== Intracellular metabolome of Sinorhizobium meliloti missing both pSymA and pSymB compared with wild type ==

The genome of the nitrogen-fixing legume symbiont Sinorhizobium meliloti consists of a chromosome plus two large secondary replicons, the pSymA megaplasmid and the pSymB chromid. Together these two replicons make up nearly half of the genome. The strain studied here lacks both of them and keeps a tRNA-Arg gene and the engA operon from pSymB on its chromosome. Bacteria were grown in M9 minimal medium with sucrose and harvested at five stages across the growth curve, and the values pool those stages.

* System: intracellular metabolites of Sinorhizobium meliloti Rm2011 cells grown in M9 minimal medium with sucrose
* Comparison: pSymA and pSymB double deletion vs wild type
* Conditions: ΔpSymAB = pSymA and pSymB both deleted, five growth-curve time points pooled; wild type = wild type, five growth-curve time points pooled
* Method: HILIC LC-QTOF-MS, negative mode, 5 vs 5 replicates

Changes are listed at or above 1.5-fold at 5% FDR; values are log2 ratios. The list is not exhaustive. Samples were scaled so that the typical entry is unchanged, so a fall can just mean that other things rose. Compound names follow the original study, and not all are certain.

Of 53 compounds compared, 6 were higher and 4 lower in “ΔpSymAB” than in “wild type”.

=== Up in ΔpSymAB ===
* Trehalose — +2.5
* Adenosine — +1.7
* Inosine — +1.6
* PG 33:1 — +1.3
* Serine — +1.2
* Tyrosine — +0.7

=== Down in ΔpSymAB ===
* Pantothenic acid — -3.5
* N-Acetylgalactosamine — -1.2
* N-Acetylglutamic acid — -1.1
* UDP-N-acetylglucosamine — -0.8

Pantothenic acid, the vitamin B5 precursor of coenzyme A, falls sharply when both replicons are removed. Trehalose and the nucleosides adenosine and inosine rise. Samples from exponential and stationary phase are pooled within each strain, so growth-stage differences add to the spread.